## NCAPH (Condensin complex subunit 2) in Gallus gallus [A0A1D5P3B2]

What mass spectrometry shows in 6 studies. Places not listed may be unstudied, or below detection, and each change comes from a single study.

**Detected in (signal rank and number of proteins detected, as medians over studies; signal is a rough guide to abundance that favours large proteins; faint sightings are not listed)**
midbrain  no. 810 of 5800 (1 study)
bursa of Fabricius (Gallus gallus with Reticuloendotheliosis virus)  no. 850 of 5600 (1 study)
DT40 cells  no. 920 of 5100 (2 studies, 830 to 1000)
chondrogenic micromass culture  no. 2600 of 5900 (1 study)

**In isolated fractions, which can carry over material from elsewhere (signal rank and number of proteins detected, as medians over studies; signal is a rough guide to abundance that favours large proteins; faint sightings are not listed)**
cultured cells, chromosome scaffold  no. 13 of 99 (1 study)
DT40 cells, chromatin  no. 1200 of 4200 (1 study)

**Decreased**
day 15 vs day 1 of chondrogenic culture [chondrogenic micromass cultures from chicken embryonic limb bud chondroprogenitor cells]: quantified only in Day 1 (n=3)
day 6 vs day 1 of chondrogenic culture [chondrogenic micromass cultures from chicken embryonic limb bud chondroprogenitor cells]: 2.7-fold (n=3)